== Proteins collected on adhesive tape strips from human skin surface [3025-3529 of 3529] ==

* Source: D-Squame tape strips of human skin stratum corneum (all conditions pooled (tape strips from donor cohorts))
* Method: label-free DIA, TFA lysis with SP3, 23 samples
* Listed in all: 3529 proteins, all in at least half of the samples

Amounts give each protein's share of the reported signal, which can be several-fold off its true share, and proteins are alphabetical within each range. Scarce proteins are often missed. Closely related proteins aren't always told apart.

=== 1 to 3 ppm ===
Gene name,Description
AAK1,AP2-associated protein kinase 1
AAMP,Angio-associated migratory cell protein
AARSD1,Alanyl-tRNA editing protein Aarsd1
AASDHPPT,L-aminoadipate-semialdehyde dehydrogenase-phosphopantetheinyl transferase
ABHD10,"Palmitoyl-protein thioesterase ABHD10, mitochondrial"
ABHD6,Monoacylglycerol lipase ABHD6
ACADSB,"Short/branched chain specific acyl-CoA dehydrogenase, mitochondrial"
ACOT11,Acyl-coenzyme A thioesterase 11
ACOT2,"Acyl-coenzyme A thioesterase 2, mitochondrial"
ACOT8,Acyl-coenzyme A thioesterase 8
ADAM17,Disintegrin and metalloproteinase domain-containing protein 17
ADGRG1,Adhesion G-protein coupled receptor G1
ADPGK,ADP-dependent glucokinase
AFG2A,ATPase family gene 2 protein homolog A
AGK,"Acylglycerol kinase, mitochondrial"
AKAP8L,A-kinase anchor protein 8-like
ALG2,"Alpha-1,3/1,6-mannosyltransferase ALG2"
ANKHD1,Ankyrin repeat and KH domain-containing protein 1
ANKRD49,Ankyrin repeat domain-containing protein 49
ANKS1A,Ankyrin repeat and SAM domain-containing protein 1A
AP2A2,AP-2 complex subunit alpha-2
APTX,Aprataxin
ARAP1,"Arf-GAP with Rho-GAP domain, ANK repeat and PH domain-containing protein 1"
ARAP2,"Arf-GAP with Rho-GAP domain, ANK repeat and PH domain-containing protein 2"
ARGLU1,Arginine and glutamate-rich protein 1
ARHGEF12,Rho guanine nucleotide exchange factor 12
ARHGEF5,Rho guanine nucleotide exchange factor 5
ARL2,ADP-ribosylation factor-like protein 2
ARMT1,Damage-control phosphatase ARMT1
ARRDC1,Arrestin domain-containing protein 1
ASAP3,"Arf-GAP with SH3 domain, ANK repeat and PH domain-containing protein 3"
ASCC2,Activating signal cointegrator 1 complex subunit 2
ATG5,Autophagy protein 5
ATP7A,Copper-transporting ATPase 1
BAK1,Bcl-2 homologous antagonist/killer
BCKDK,Branched-chain alpha-ketoacid dehydrogenase kinase
BCL2L13,Bcl-2-like protein 13
BLOC1S4,Biogenesis of lysosome-related organelles complex 1 subunit 4
BLOC1S6,Biogenesis of lysosome-related organelles complex 1 subunit 6
BNIP2,BCL2/adenovirus E1B 19 kDa protein-interacting protein 2
BOK,Bcl-2-related ovarian killer protein
BUD31,Protein BUD31 homolog
CAPN7,Calpain-7
CARD14,Caspase recruitment domain-containing protein 14
CARM1,Histone-arginine methyltransferase CARM1
CASP4,Caspase-4
CASP6,Caspase-6
CDK7,Cyclin-dependent kinase 7
CDKN2AIP,CDKN2A-interacting protein
CDYL,Chromodomain Y-like protein
CERS3,Ceramide synthase 3
CERT1,Ceramide transfer protein
CHCHD6,MICOS complex subunit MIC25
CHKB,Choline/ethanolamine kinase
CHLSN,Protein cholesin
CLCA4,Calcium-activated chloride channel regulator 4
CLUH,Clustered mitochondria protein homolog
CNNM4,Metal transporter CNNM4
CNOT7,CCR4-NOT transcription complex subunit 7
CNOT9,CCR4-NOT transcription complex subunit 9
COMMD7,COMM domain-containing protein 7
CPEB4,Cytoplasmic polyadenylation element-binding protein 4
CPOX,"Oxygen-dependent coproporphyrinogen-III oxidase, mitochondrial"
CPSF1,Cleavage and polyadenylation specificity factor subunit 1
CPT2,"Carnitine O-palmitoyltransferase 2, mitochondrial"
CRNKL1,Crooked neck-like protein 1
CRYL1,Lambda-crystallin homolog
CRYZL1,Quinone oxidoreductase-like protein 1
CTH,Cystathionine gamma-lyase
CUL4B,Cullin-4B
CUTC,Copper homeostasis protein cutC homolog
CUX1,Protein CASP
CYP4F3,Cytochrome P450 4F3
DAG1,Dystroglycan 1
DARS2,"Aspartate--tRNA ligase, mitochondrial"
DDHD1,Phospholipase DDHD1
DDX18,ATP-dependent RNA helicase DDX18
DDX42,ATP-dependent RNA helicase DDX42
DENND10/DENND10P1,DENN domain-containing protein 10
DENND4C,DENN domain-containing protein 4C
DHX38,Pre-mRNA-splicing factor ATP-dependent RNA helicase PRP16
DLG3,Disks large homolog 3
DOHH,Deoxyhypusine hydroxylase
DPP9,Dipeptidyl peptidase 9
DTX3L,E3 ubiquitin-protein ligase DTX3L
DUSP22,Dual specificity protein phosphatase 22
EDC4,Enhancer of mRNA-decapping protein 4
EGLN1,Egl nine homolog 1
EHHADH,Peroxisomal bifunctional enzyme
EIF2AK2,"Interferon-induced, double-stranded RNA-activated protein kinase"
ELP1,Elongator complex protein 1
EML3,Echinoderm microtubule-associated protein-like 3
ERAP2,Endoplasmic reticulum aminopeptidase 2
ERG28,Ergosterol biosynthetic protein 28 homolog
ESRP2,Epithelial splicing regulatory protein 2
EXOSC9,Exosome complex component RRP45
FAF1,FAS-associated factor 1
FAM114A2,Protein FAM114A2
FAM135A,Protein FAM135A
FAM43A,Protein FAM43A
FAM83A,Protein FAM83A
FAM98C,Protein FAM98C
FBXO3,F-box only protein 3
FCHO1,F-BAR domain only protein 1
FLAD1,FAD synthase
FLOT1,Flotillin-1
FMR1,Fragile X messenger ribonucleoprotein 1
FYTTD1,UAP56-interacting factor
GALC,Galactocerebrosidase
GALK2,N-acetylgalactosamine kinase
GBF1,Golgi-specific brefeldin A-resistance guanine nucleotide exchange factor 1
GCDH,"Glutaryl-CoA dehydrogenase, mitochondrial"
GFOD2,Glucose-fructose oxidoreductase domain-containing protein 2
GGA1,ADP-ribosylation factor-binding protein GGA1
GIGYF2,GRB10-interacting GYF protein 2
GJA1,Gap junction alpha-1 protein
GMDS,"GDP-mannose 4,6 dehydratase"
GMIP,GEM-interacting protein
GNL3,Guanine nucleotide-binding protein-like 3
GPD1L,Glycerol-3-phosphate dehydrogenase 1-like protein
GRAMD1C,Protein Aster-C
GRIPAP1,GRIP1-associated protein 1
HACL1,2-hydroxyacyl-CoA lyase 1
HAX1,HCLS1-associated protein X-1
HBS1L,HBS1-like protein
HECTD3,E3 ubiquitin-protein ligase HECTD3
HOMER1,Homer protein homolog 1
HRC,Sarcoplasmic reticulum histidine-rich calcium-binding protein
HS1BP3,HCLS1-binding protein 3
HSPG2,Basement membrane-specific heparan sulfate proteoglycan core protein
HTATSF1,17S U2 SnRNP complex component HTATSF1
IDUA,Alpha-L-iduronidase
IFIT5,Interferon-induced protein with tetratricopeptide repeats 5
IFT27,Intraflagellar transport protein 27 homolog
IL1F10,Interleukin-1 family member 10
IMPACT,Protein IMPACT
INPP5K,Inositol polyphosphate 5-phosphatase K
IPO9,Importin-9
IRAK4,Interleukin-1 receptor-associated kinase 4
IREB2,Iron-responsive element-binding protein 2
IRF6,Interferon regulatory factor 6
ITCH,E3 ubiquitin-protein ligase Itchy homolog
ITFG1,T-cell immunomodulatory protein
JPT2,Jupiter microtubule associated homolog 2
KATNA1,Katanin p60 ATPase-containing subunit A1
KCTD15,BTB/POZ domain-containing protein KCTD15
KDM1A,Lysine-specific histone demethylase 1A
KIAA2013,Uncharacterized protein KIAA2013
KIF1C,Kinesin-like protein KIF1C
KPNA4,Importin subunit alpha-3
KPNA6,Importin subunit alpha-7
LACTB2,Endoribonuclease LACTB2
LAS1L,Ribosomal biogenesis protein LAS1L
LIG3,DNA ligase 3
LIMA1,LIM domain and actin-binding protein 1
LIPM,Lipase member M
LLGL2,LLGL scribble cell polarity complex component 2
LMAN2L,VIP36-like protein
LONP2,"Lon protease homolog 2, peroxisomal"
LPCAT2,Lysophosphatidylcholine acyltransferase 2
LSM12,Protein LSM12
MACO1,Macoilin
MAEA,E3 ubiquitin-protein transferase MAEA
MAIP1,"m-AAA protease-interacting protein 1, mitochondrial"
MALT1,Mucosa-associated lymphoid tissue lymphoma translocation protein 1
MAN1A2,"Mannosyl-oligosaccharide 1,2-alpha-mannosidase IB"
MAP4K5,Mitogen-activated protein kinase kinase kinase kinase 5
MAPK8,Mitogen-activated protein kinase 8
MCU,"Calcium uniporter protein, mitochondrial"
MGLL,Monoglyceride lipase
MIA2,Melanoma inhibitory activity protein 2
MIA3,Transport and Golgi organization protein 1 homolog
MICAL1,[F-actin]-monooxygenase MICAL1
MINDY3,Ubiquitin carboxyl-terminal hydrolase MINDY-3
MIOS,GATOR2 complex protein MIOS
MMP12,Macrophage metalloelastase
MMS19,MMS19 nucleotide excision repair protein homolog
MORC3,MORC family CW-type zinc finger protein 3
MPRIP,Myosin phosphatase Rho-interacting protein
MRE11,Double-strand break repair protein MRE11
MRPL28,Large ribosomal subunit protein bL28m
MRPL50,Large ribosomal subunit protein mL50
MRPL58,Large ribosomal subunit protein mL62
MRPS18B,Small ribosomal subunit protein mS40
MRPS22,Small ribosomal subunit protein mS22
MRPS35,Small ribosomal subunit protein mS35
MRPS5,Small ribosomal subunit protein uS5m
MRPS9,Small ribosomal subunit protein uS9m
MTHFR,Methylenetetrahydrofolate reductase (NADPH)
MTOR,Serine/threonine-protein kinase mTOR
MTREX,Exosome RNA helicase MTR4
MYL6B,Myosin light chain 6B
MYOF,Myoferlin
N4BP1,NEDD4-binding protein 1
NAA35,"N-alpha-acetyltransferase 35, NatC auxiliary subunit"
NAT1,Arylamine N-acetyltransferase 1
NBEAL2,Neurobeachin-like protein 2
NCF1,Neutrophil cytosol factor 1
NCF4,Neutrophil cytosol factor 4
NCOA5,Nuclear receptor coactivator 5
NDUFA4,Cytochrome c oxidase subunit NDUFA4
NDUFAF4,NADH dehydrogenase [ubiquinone] 1 alpha subcomplex assembly factor 4
NDUFB1,NADH dehydrogenase [ubiquinone] 1 beta subcomplex subunit 1
NEB,Nebulin
NECTIN1,Nectin-1
NEDD4,E3 ubiquitin-protein ligase NEDD4
NELFA,Negative elongation factor A
NELFB,Negative elongation factor B
NFKBIB,NF-kappa-B inhibitor beta
NFYC,Nuclear transcription factor Y subunit gamma
NIBAN1,Protein Niban 1
NLN,"Neurolysin, mitochondrial"
NOC3L,Nucleolar complex protein 3 homolog
NOL9,Polynucleotide 5'-hydroxyl-kinase NOL9
NRBP1,Nuclear receptor-binding protein
NTMT1,N-terminal Xaa-Pro-Lys N-methyltransferase 1
NUDT19,Acyl-coenzyme A diphosphatase NUDT19
NUDT9,"ADP-ribose pyrophosphatase, mitochondrial"
NUP107,Nuclear pore complex protein Nup107
NUP133,Nuclear pore complex protein Nup133
NUP160,Nuclear pore complex protein Nup160
NUP214,Nuclear pore complex protein Nup214
NUP37,Nucleoporin Nup37
NUP85,Nuclear pore complex protein Nup85
OPA1,"Dynamin-like GTPase OPA1, mitochondrial"
OSBPL1A,Oxysterol-binding protein-related protein 1
OSBPL9,Oxysterol-binding protein-related protein 9
OVCA2,Esterase OVCA2
PANK4,4'-phosphopantetheine phosphatase
PCID2,PCI domain-containing protein 2
PCOLCE,Procollagen C-endopeptidase enhancer 1
PCYOX1L,Prenylcysteine oxidase 1-like
PCYT2,Ethanolamine-phosphate cytidylyltransferase
PDHX,"Pyruvate dehydrogenase protein X component, mitochondrial"
PDS5A,Sister chromatid cohesion protein PDS5 homolog A
PELP1,"Proline-, glutamic acid- and leucine-rich protein 1"
PEX16,Peroxisomal membrane protein PEX16
PEX19,Peroxisomal biogenesis factor 19
PHYHD1,Phytanoyl-CoA dioxygenase domain-containing protein 1
PIGS,GPI-anchor transamidase component PIGS
PIK3C3,Phosphatidylinositol 3-kinase catalytic subunit type 3
PIP4K2A,Phosphatidylinositol 5-phosphate 4-kinase type-2 alpha
PLA2G15,Lysosomal phospholipase A and acyltransferase
PLCG1,"1-phosphatidylinositol 4,5-bisphosphate phosphodiesterase gamma-1"
PLEKHF2,Pleckstrin homology domain-containing family F member 2
PM20D2,Xaa-Arg dipeptidase
PMPCB,Mitochondrial-processing peptidase subunit beta
PNPLA6,Patatin-like phospholipase domain-containing protein 6
POLR2B,DNA-directed RNA polymerase II subunit RPB2
PPFIA3,Liprin-alpha-3
PPM1B,Protein phosphatase 1B
PPM1L,Protein phosphatase 1L
PPP1R21,Protein phosphatase 1 regulatory subunit 21
PPP4R3A,Serine/threonine-protein phosphatase 4 regulatory subunit 3A
PRPF38A,Pre-mRNA-splicing factor 38A
PRRC2C,Protein PRRC2C
PTPN12,Tyrosine-protein phosphatase non-receptor type 12
PTPN3,Tyrosine-protein phosphatase non-receptor type 3
PTS,6-pyruvoyl tetrahydrobiopterin synthase
PUS1,Pseudouridylate synthase 1 homolog
QNG1,Queuosine 5'-phosphate N-glycosylase/hydrolase
QPCTL,Glutaminyl-peptide cyclotransferase-like protein
QTRT1,Queuine tRNA-ribosyltransferase catalytic subunit 1
RAB2B,Ras-related protein Rab-2B
RABEP2,Rab GTPase-binding effector protein 2
RABGAP1,Rab GTPase-activating protein 1
RALGAPB,Ral GTPase-activating protein subunit beta
RANBP10,Ran-binding protein 10
RBBP5,Retinoblastoma-binding protein 5
RBM22,Pre-mRNA-splicing factor RBM22
RBM47,RNA-binding protein 47
RDH13,Retinol dehydrogenase 13
RETREG3,Reticulophagy regulator 3
RGS10,Regulator of G-protein signaling 10
RIPK1,Receptor-interacting serine/threonine-protein kinase 1
RND3,Rho-related GTP-binding protein RhoE
RNF185,E3 ubiquitin-protein ligase RNF185
RPL7L1,Ribosomal protein uL30-like
RPS6KA1,Ribosomal protein S6 kinase alpha-1
RRAD,GTP-binding protein RAD
RRAS2,Ras-related protein R-Ras2
RRM2B,Ribonucleoside-diphosphate reductase subunit M2 B
RRP1,Ribosomal RNA processing protein 1 homolog A
RRP12,RRP12-like protein
RTKN,Rhotekin
RWDD4,RWD domain-containing protein 4
SART1,U4/U6.U5 tri-snRNP-associated protein 1
SBF1,Myotubularin-related protein 5
SEC13,Protein SEC13 homolog
SEC14L1,SEC14-like protein 1
SEC24B,Protein transport protein Sec24B
SERPINA9,Serpin A9
SERPINB10,Serpin B10
SETD7,Histone-lysine N-methyltransferase SETD7
SH3BP5L,SH3 domain-binding protein 5-like
SH3PXD2A,SH3 and PX domain-containing protein 2A
SH3YL1,SH3 domain-containing YSC84-like protein 1
SHC1,SHC-transforming protein 1
SLAIN2,SLAIN motif-containing protein 2
SLC25A10,Mitochondrial dicarboxylate carrier
SLC25A12,"Electrogenic aspartate/glutamate antiporter SLC25A12, mitochondrial"
SLC3A2,Amino acid transporter heavy chain SLC3A2
SLMAP,Sarcolemmal membrane-associated protein
SMTN,Smoothelin
SNTB2,Beta-2-syntrophin
SNX21,Sorting nexin-21
SOD3,Extracellular superoxide dismutase [Cu-Zn]
SPPL2A,Signal peptide peptidase-like 2A
SPRR1A,Cornifin-A
SPRYD3,SPRY domain-containing protein 3
SRSF10,Serine/arginine-rich splicing factor 10
STAM2,Signal transducing adapter molecule 2
STAT5B,Signal transducer and activator of transcription 5B
STX16,Syntaxin-16
STX3,Syntaxin-3
STXBP3,Syntaxin-binding protein 3
STXBP5,Syntaxin-binding protein 5
SVIL,Supervillin
SYNE2,Nesprin-2
TBC1D10A,TBC1 domain family member 10A
TBC1D22A,TBC1 domain family member 22A
TBC1D23,TBC1 domain family member 23
TBC1D9B,TBC1 domain family member 9B
TBK1,Serine/threonine-protein kinase TBK1
TCOF1,Treacle protein
TCP11L2,T-complex protein 11-like protein 2
TFRC,Transferrin receptor protein 1
TGM2,Protein-glutamine gamma-glutamyltransferase 2
THOC2,THO complex subunit 2
THOC6,THO complex subunit 6
TINCR,Ubiquitin domain-containing protein TINCR
TMEM126A,Transmembrane protein 126A
TMEM14C,Transmembrane protein 14C
TMEM160,Transmembrane protein 160
TMX4,Thioredoxin-related transmembrane protein 4
TNIP1,TNFAIP3-interacting protein 1
TNPO2,Transportin-2
TOB1,Protein Tob1
TOR1A,Torsin-1A
TPRG1L,Tumor protein p63-regulated gene 1-like protein
TRAPPC12,Trafficking protein particle complex subunit 12
TREX1,Three-prime repair exonuclease 1
TRMT10C,tRNA methyltransferase 10 homolog C
TRNT1,"CCA tRNA nucleotidyltransferase 1, mitochondrial"
TTC22,Tetratricopeptide repeat protein 22
TTC39C,Tetratricopeptide repeat protein 39C
UBE2J1,Ubiquitin-conjugating enzyme E2 J1
UBE3A,Ubiquitin-protein ligase E3A
UBE4A,Ubiquitin conjugation factor E4 A
UBR5,E3 ubiquitin-protein ligase UBR5
URM1,Ubiquitin-related modifier 1
USP16,Ubiquitin carboxyl-terminal hydrolase 16
USP39,Ubiquitin carboxyl-terminal hydrolase 39
USP8,Ubiquitin carboxyl-terminal hydrolase 8
UXS1,UDP-glucuronic acid decarboxylase 1
VAC14,Protein VAC14 homolog
VMP1,Vacuole membrane protein 1
VPS37A,Vacuolar protein sorting-associated protein 37A
VPS39,Vam6/Vps39-like protein
VPS51,Vacuolar protein sorting-associated protein 51 homolog
VPS53,Vacuolar protein sorting-associated protein 53 homolog
WASHC2C,WASH complex subunit 2C
WDR12,Ribosome biogenesis protein WDR12
WIPI2,WD repeat domain phosphoinositide-interacting protein 2
WNK1,Serine/threonine-protein kinase WNK1
XDH,Xanthine dehydrogenase/oxidase
XRCC1,DNA repair protein XRCC1
XRCC4,DNA repair protein XRCC4
YLPM1,YLP motif-containing protein 1
YME1L1,ATP-dependent zinc metalloprotease YME1L1
YTHDC2,3'-5' RNA helicase YTHDC2
ZNRD2,Protein ZNRD2
ZPR1,Zinc finger protein ZPR1
ZRANB2,Zinc finger Ran-binding domain-containing protein 2
ZYX,Zyxin
ZZEF1,Zinc finger ZZ-type and EF-hand domain-containing protein 1

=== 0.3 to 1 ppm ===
Symbol,Protein
AAAS,Aladin
ACOT9,"Acyl-coenzyme A thioesterase 9, mitochondrial"
AKAP13,A-kinase anchor protein 13
AKT1,RAC-alpha serine/threonine-protein kinase
ALS2CL,ALS2 C-terminal-like protein
ANKZF1,tRNA endonuclease ANKZF1
ASMTL,Probable bifunctional dTTP/UTP pyrophosphatase/methyltransferase protein
ATG16L1,Autophagy-related protein 16-1
ATP2B4,Plasma membrane calcium-transporting ATPase 4
ATRN,Attractin
B4GALT1,"Beta-1,4-galactosyltransferase 1"
BPGM,Bisphosphoglycerate mutase
C2CD2L,Phospholipid transfer protein C2CD2L
CAMSAP2,Calmodulin-regulated spectrin-associated protein 2
CC2D1B,Coiled-coil and C2 domain-containing protein 1B
CCDC126,Coiled-coil domain-containing protein 126
CCDC186,Coiled-coil domain-containing protein 186
CDH13,Cadherin-13
CEP170B,Centrosomal protein of 170 kDa protein B
CHMP7,Charged multivesicular body protein 7
CLPTM1L,Lipid scramblase CLPTM1L
CNOT11,CCR4-NOT transcription complex subunit 11
COG1,Conserved oligomeric Golgi complex subunit 1
COG5,Conserved oligomeric Golgi complex subunit 5
COG8,Conserved oligomeric Golgi complex subunit 8
COL1A1,Collagen alpha-1(I) chain
CPSF3,Cleavage and polyadenylation specificity factor subunit 3
CPT1A,"Carnitine O-palmitoyltransferase 1, liver isoform"
CPTP,Ceramide-1-phosphate transfer protein
CTPS2,CTP synthase 2
CWC22,Pre-mRNA-splicing factor CWC22 homolog
CYP20A1,Cytochrome P450 20A1
DAAM1,Disheveled-associated activator of morphogenesis 1
DHX16,Pre-mRNA-splicing factor ATP-dependent RNA helicase DHX16
DHX30,ATP-dependent RNA helicase DHX30
DHX32,Putative pre-mRNA-splicing factor ATP-dependent RNA helicase DHX32
DHX8,ATP-dependent RNA helicase DHX8
DIP2A,Disco-interacting protein 2 homolog A
EIF2D,Eukaryotic translation initiation factor 2D
ERC1,ELKS/Rab6-interacting/CAST family member 1
EXOSC10,Exosome complex component 10
FAM114A1,Protein NOXP20
FBXO22,F-box only protein 22
FHIP2A,FHF complex subunit HOOK interacting protein 2A
FHL3,Four and a half LIM domains protein 3
GHDC,GH3 domain-containing protein
GLB1L3,Beta-galactosidase-1-like protein 3
GOLGB1,Golgin subfamily B member 1
HTRA2,"Serine protease HTRA2, mitochondrial"
ILK,Scaffold protein ILK
INA,Alpha-internexin
ITM2B,Integral membrane protein 2B
KIF21A,Kinesin-like protein KIF21A
L1RE1,LINE-1 retrotransposable element ORF1 protein
LEMD3,Inner nuclear membrane protein Man1
LPP,Lipoma-preferred partner
LRRC40,Leucine-rich repeat-containing protein 40
LTN1,E3 ubiquitin-protein ligase listerin
MAD1L1,Mitotic spindle assembly checkpoint protein MAD1
MAP2K7,Dual specificity mitogen-activated protein kinase kinase 7
MBLAC2,Acyl-coenzyme A thioesterase MBLAC2
MBOAT2,Membrane-bound glycerophospholipid O-acyltransferase 2
MCC,Colorectal mutant cancer protein
MCM3,DNA replication licensing factor MCM3
MED30,Mediator of RNA polymerase II transcription subunit 30
MEPCE,7SK snRNA methylphosphate capping enzyme
METTL13,eEF1A lysine and N-terminal methyltransferase
NAA25,"N-alpha-acetyltransferase 25, NatB auxiliary subunit"
NBAS,NBAS subunit of NRZ tethering complex
NCKIPSD,NCK-interacting protein with SH3 domain
NCS1,Neuronal calcium sensor 1
NFKB2,Nuclear factor NF-kappa-B p100 subunit
NMD3,60S ribosomal export protein NMD3
NOC4L,Nucleolar complex protein 4 homolog
NRF1,Nuclear respiratory factor 1
OPTN,Optineurin
PAAF1,Proteasomal ATPase-associated factor 1
PARP4,Protein mono-ADP-ribosyltransferase PARP4
PCDH1,Protocadherin-1
PCSK6,Proprotein convertase subtilisin/kexin type 6
PDCD11,Protein RRP5 homolog
PDS5B,Sister chromatid cohesion protein PDS5 homolog B
PELO,Protein pelota homolog
PHLDA2,Pleckstrin homology-like domain family A member 2
PIK3C2B,Phosphatidylinositol 4-phosphate 3-kinase C2 domain-containing subunit beta
PLD2,Phospholipase D2
PRKD2,Serine/threonine-protein kinase D2
PSME4,Proteasome activator complex subunit 4
PTCD3,Small ribosomal subunit protein mS39
RAB11FIP5,Rab11 family-interacting protein 5
RALGPS2,Ras-specific guanine nucleotide-releasing factor RalGPS2
RBM10,RNA-binding protein 10
RBM15,RNA-binding protein 15
RDH14,Retinol dehydrogenase 14
RHOT1,Mitochondrial Rho GTPase 1
RIC8A,Chaperone Ric-8A
RIT1,GTP-binding protein Rit1
RNASE6,Ribonuclease K6
ROCK1,Rho-associated protein kinase 1
RUFY2,RUN and FYVE domain-containing protein 2
RUFY3,Protein RUFY3
SCRN1,Secernin-1
SCYL1,N-terminal kinase-like protein
SELENOO,"Protein adenylyltransferase SelO, mitochondrial"
SEMA3F,Semaphorin-3F
SEPHS2,"Selenide, water dikinase 2"
SMS,Spermine synthase
SNX27,Sorting nexin-27
SRSF4,Serine/arginine-rich splicing factor 4
STAG2,Cohesin subunit SA-2
STK26,Serine/threonine-protein kinase 26
TAP1,Antigen peptide transporter 1
TEX2,Testis-expressed protein 2
TIAM1,Rho guanine nucleotide exchange factor TIAM1
TMCC1,Transmembrane and coiled-coil domains protein 1
TRAPPC11,Trafficking protein particle complex subunit 11
TTC38,Tetratricopeptide repeat protein 38
UAP1L1,UDP-N-acetylhexosamine pyrophosphorylase-like protein 1
ULK1,Serine/threonine-protein kinase ULK1
USP24,Ubiquitin carboxyl-terminal hydrolase 24
VPS50,Syndetin
WDR37,WD repeat-containing protein 37
XPO5,Exportin-5
ZNF598,E3 ubiquitin-protein ligase ZNF598

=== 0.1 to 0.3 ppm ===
Gene name,Protein name
DIS3L2,DIS3-like exonuclease 2
FAM83C,Protein FAM83C
MGAT5,"Alpha-1,6-mannosylglycoprotein 6-beta-N-acetylglucosaminyltransferase A"
PIP4K2B,Phosphatidylinositol 5-phosphate 4-kinase type-2 beta
TEC,Tyrosine-protein kinase Tec